== KH domain-containing RNA-binding protein QKI (Qki), Mus musculus [Q9QYS9] (entries 1 to 172 of 345) ==

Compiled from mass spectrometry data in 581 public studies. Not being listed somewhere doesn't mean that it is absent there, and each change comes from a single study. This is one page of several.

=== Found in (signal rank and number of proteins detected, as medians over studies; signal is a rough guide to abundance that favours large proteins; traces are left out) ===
* inhibitory forebrain neurons [#230 of 3800 (1 study)]
* astrocytes [#320 of 6800 (2 studies, 290 to 350)]
* cortical GFP-negative cells [#270 of 3900 (2 studies, 230 to 310)]
* microglia [#420 of 6000 (9 studies, middle half 340 to 590)]
* cardiac outflow tract [#610 of 6200 (1 study)]
* neocortex [#600 of 5100 (1 study)]
* GT1-7 cells [#510 of 3700 (1 study)]
* cultured microglia [#710 of 7000 (1 study)]
* forebrain excitatory neurons [#600 of 4700 (1 study)]
* neural stem cells [#520 of 3600 (4 studies, 270 to 1200)]
* spinal cord stem cell cultures [#620 of 4900 (1 study)]
* cortical cultures [#470 of 2700 (2 studies, 310 to 630)]
* forebrain [#820 of 7600 (1 study)]
* spinal cord neural stem cells [#700 of 5400 (1 study)]
* muscle stem cells [#740 of 5900 (2 studies, 660 to 820)]
* glomeruli [#980 of 9700 (1 study)]
* retinal progenitor cells [#690 of 4700 (1 study)]
* peripheral nerve [#550 of 2900 (1 study)]
* Pfa1 embryonic fibroblasts [#500 of 1900 (1 study)]
* pluripotent stem cells [#970 of 7000 (1 study)]
* sciatic nerve [#890 of 5500 (6 studies, 490 to 1400)]
* macrophages [#900 of 5500 (2 studies, 720 to 1100)]
* C2C12 cells [#970 of 6100 (2 studies, 950 to 980)]
* J774A.1 cells [#980 of 5900 (1 study)]
* peritoneal macrophages [#1100 of 6800 (1 study)]
* tendon [#770 of 3600 (1 study)]
* hippocampal neurons [#1100 of 7300 (2 studies, 1000 to 1200)]
* splenic red pulp macrophages [#1000 of 6400 (1 study)]
* neural progenitor cells [#640 of 2400 (3 studies, 360 to 720)]
* lung fibroblasts [#1200 of 7100 (1 study)]
* cortical cultures (Mus musculus with Human alphaherpesvirus 1) [#900 of 4100 (1 study)]
* gonadal white adipocytes [#1200 of 7600 (1 study)]
* muscle-tendon junction [#830 of 3400 (1 study)]
* lung [#1100 of 5800 (17 studies, middle half 900 to 1500)]
* somites [#1200 of 7500 (1 study)]
* small cell lung cancer cells [#1100 of 5700 (1 study)]
* head [#1100 of 5800 (1 study)]
* ovary [#1200 of 6900 (2 studies, 910 to 1600)]
* embryonic cerebral cortex [#1200 of 6200 (2 studies, 1100 to 1300)]
* kidney medullary cells [#980 of 4200 (1 study)]
* hepatoma cells [#1400 of 8600 (1 study)]
* anterior presomitic mesoderm [#1300 of 7500 (1 study)]
* tail tendon [#740 of 2300 (1 study)]
* kidney glomerulus [#1500 of 8800 (1 study)]
* immortalized bone marrow-derived macrophages [#1000 of 4400 (5 studies, 580 to 2000)]
* subcutaneous adipose tissue [#1200 of 6200 (2 studies, 1000 to 1500)]
* liver endothelial cells [#1000 of 4100 (1 study)]
* Hoxb8 progenitor cells [#1100 of 4800 (1 study)]
* orthotopic ovarian tumor [#490 of 930 (1 study)]
* brainstem [#1100 of 5000 (2 studies, 660 to 1600)]
* visceral adipose tissue [#1300 of 6300 (2 studies, 1200 to 1400)]
* primary myoblasts [#1200 of 5000 (2 studies, 1100 to 1200)]
* bone marrow-derived macrophages [#1200 of 5100 (11 studies, middle half 940 to 1200)]
* Pfa1 cells [#1000 of 4100 (1 study)]
* midbrain [#1200 of 5100 (1 study)]
* subcutaneous white adipose tissue [#1300 of 6100 (3 studies, 1300 to 1500)]
* BV-2 cells [#1300 of 6000 (5 studies, 460 to 2500)]
* embryo head [#1400 of 7400 (1 study)]
* mIMCD-3 cells [#1200 of 5100 (2 studies, 780 to 1600)]
* blood progenitor cells [#1500 of 8300 (1 study)]
* hematopoietic progenitor cells [#1400 of 6600 (1 study)]
* MEF cells [#1200 of 5100 (1 study)]
* bone marrow pro/pre-B cells [#1100 of 4200 (1 study)]
* spinal cord [#980 of 3300 (5 studies, 580 to 1800)]
* kidney abscess (Mus musculus with Staphylococcus aureus) [#790 of 2100 (1 study)]
* bEnd.3 cells [#1300 of 5300 (2 studies, 1200 to 1300)]
* C2C12 myotubes [#1100 of 3700 (4 studies, 980 to 1700)]
* muscle satellite cells [#900 of 2700 (1 study)]
* cortex [#1300 of 5400 (2 studies, 470 to 2100)]
* pancreatic epithelial cells [#1300 of 5400 (1 study)]
* gonadal adipose tissue [#1400 of 6400 (1 study)]
* preosteoclasts [#1300 of 5600 (1 study)]
* cerebellum [#1300 of 5700 (8 studies, middle half 1100 to 1500)]
* cochlea [#640 of 1300 (1 study)]
* abscess interface (Mus musculus with Staphylococcus aureus) [#840 of 2200 (1 study)]
* dorsal root ganglion macrophages [#770 of 1900 (1 study)]
* hippocampal graft (Homo sapiens with Mus musculus) [#1600 of 7600 (1 study)]
* gastruloids [#1300 of 5000 (1 study)]
* brown adipose tissue [#1200 of 4700 (8 studies, middle half 1200 to 1600)]
* bone marrow monocytes [#1200 of 4100 (1 study)]
* lung adenocarcinoma cells [#1400 of 5500 (1 study)]
* γδT17 cells [#1500 of 6100 (1 study)]
* pancreatic cancer cells [#1600 of 7100 (1 study)]
* embryo [#1400 of 5700 (1 study)]
* BMA3.1A7 cells [#1400 of 5500 (1 study)]
* CT26 cells [#870 of 2100 (1 study)]
* round spermatids [#1500 of 6100 (2 studies)]
* RAW264.7 cells [#1400 of 5100 (4 studies, 640 to 1700)]
* Hoxb8-derived macrophages [#1400 of 5100 (2 studies, 1300 to 1500)]
* olfactory bulb [#1200 of 3600 (3 studies, 880 to 1400)]
* cecal submucosal edema [#880 of 2100 (1 study)]
* lung endothelial cells [#580 of 900 (1 study)]
* hepatocytes [#1600 of 6600 (3 studies, 1000 to 3300)]
* marginal zone B cells [#1400 of 4900 (1 study)]
* spleen [#1700 of 7000 (10 studies, middle half 1400 to 2100)]
* splenic marginal zone B cells [#1400 of 4900 (1 study)]
* posterior presomitic mesoderm [#1700 of 7400 (1 study)]
* right ventricle [#1400 of 4900 (3 studies, 800 to 1700)]
* embryonic stem cells [#1400 of 5000 (25 studies, middle half 1200 to 1600)]
* peritoneal exudate cells [#1400 of 4700 (1 study)]
* thalamus [#1900 of 8800 (1 study)]
* fibroblasts [#1600 of 6400 (2 studies, 1400 to 1800)]
* neuroblastoma tumor [#1800 of 8200 (2 studies, 1600 to 2100)]
* left atrium [#1500 of 5300 (2 studies, 1200 to 1700)]
* embryonic fibroblasts [#1400 of 4800 (26 studies, middle half 1200 to 1700)]
* testis [#1600 of 5900 (7 studies, 1100 to 2600)]
* cortico-hippocampal neurons [#1300 of 3800 (1 study)]
* dorsal root ganglion [#1800 of 7900 (3 studies, 1800 to 1900)]
* glomerular endothelial cells [#1300 of 4000 (1 study)]
* CGR8 cells [#1600 of 6000 (1 study)]
* forearm bone [#1700 of 6400 (1 study)]
* B16 cells [#1600 of 5600 (1 study)]
* immortalized macrophages [#1500 of 4900 (1 study)]
* CLU177 cells [#1400 of 4100 (1 study)]
* right atrium [#1600 of 5500 (2 studies, 1100 to 2000)]
* preCFU-E bone marrow progenitors [#1400 of 4400 (1 study)]
* femur [#1700 of 6200 (1 study)]
* soleus muscle [#1400 of 4500 (6 studies, 830 to 2600)]
* NIH-3T3 cells [#1500 of 4900 (7 studies, 900 to 2100)]
* adipose tissue [#1700 of 6500 (1 study)]
* alveolar macrophages [#1400 of 4000 (1 study)]
* E0771 cells [#1700 of 6000 (1 study)]
* pelvis [#1700 of 6100 (1 study)]
* renal proximal tubule cells [#990 of 2000 (1 study)]
* corpus callosum [#1600 of 5100 (2 studies, 920 to 2300)]
* left ventricle [#1600 of 4900 (4 studies, 820 to 1800)]
* osteoclasts [#1300 of 3400 (1 study)]
* bone marrow [#1800 of 6200 (3 studies, 880 to 2400)]
* B16-F10 cells [#2000 of 7400 (1 study)]
* cardiomyocytes [#1800 of 5800 (2 studies, 1100 to 2400)]
* mini-oocytes [#1800 of 6000 (1 study)]
* mesangial cells [#1400 of 3500 (1 study)]
* spleen B cells [#1800 of 5900 (2 studies, 1700 to 1900)]
* activated B cells [#2100 of 7800 (2 studies, 1800 to 2300)]
* diaphragm [#1800 of 6100 (1 study)]
* cortical astrocytes [#1500 of 3900 (2 studies, 470 to 2400)]
* leukemia stem cells [#1800 of 6100 (2 studies, 1100 to 2500)]
* glomerulus [#1500 of 4200 (5 studies, 330 to 1800)]
* MutuDC cells [#1900 of 6400 (1 study)]
* suprachiasmatic nucleus [#910 of 1500 (1 study)]
* Hoxb8-derived neutrophils [#1500 of 3900 (1 study)]
* epididymal white adipose tissue [#1800 of 5500 (4 studies, 1500 to 2400)]
* heart left ventricle [#1600 of 4600 (4 studies, 1000 to 3300)]
* thymus [#2100 of 7800 (3 studies, 1600 to 2200)]
* liver sinusoidal endothelial cells [#2000 of 6500 (1 study)]
* blastocyst [#1600 of 4400 (3 studies, 1200 to 2200)]
* NCU10K cells [#1500 of 3600 (1 study)]
* preMegE bone marrow progenitors [#1600 of 4200 (1 study)]
* brain [#1800 of 5600 (35 studies, middle half 1500 to 2400)]
* cortical neurons [#1800 of 5200 (8 studies, middle half 1200 to 2000)]
* circle of Willis [#1600 of 4000 (1 study)]
* podocytes [#1800 of 5500 (2 studies, 1100 to 2600)]
* forepaw [#1500 of 3500 (1 study)]
* cerebral cortex [#2000 of 6300 (11 studies, middle half 1700 to 2300)]
* heart [#1600 of 4100 (27 studies, middle half 1200 to 1900)]
* cardiac endothelial cells [#1200 of 2100 (1 study)]
* hypothalamus [#2000 of 6200 (6 studies, 630 to 2800)]
* activated splenocytes [#1800 of 5000 (1 study)]
* brain endothelial cells [#1500 of 3700 (6 studies, 580 to 1700)]
* AML cells [#1900 of 5600 (1 study)]
* LLC cells [#1900 of 5500 (1 study)]
* pre-B cells [#1400 of 3000 (2 studies, 760 to 2000)]
* T cells [#2100 of 6800 (2 studies, 1800 to 2400)]
* mammary tumor cells [#1400 of 2800 (2 studies, 1200 to 1500)]
* frontal cortex [#1900 of 5400 (2 studies, 1800 to 2000)]
* striatum [#1900 of 5400 (8 studies, middle half 1500 to 2400)]
* prefrontal cortex [#1900 of 5600 (4 studies, 1900 to 2100)]
* dentate gyrus [#1600 of 3800 (2 studies)]
* calvarial osteoblasts [#1800 of 4800 (1 study)]
* ML-1 cells [#2200 of 7000 (1 study)]
* bone marrow neutrophils [#1700 of 4100 (2 studies, 1100 to 2300)]
* spermatocytes [#2200 of 7000 (1 study)]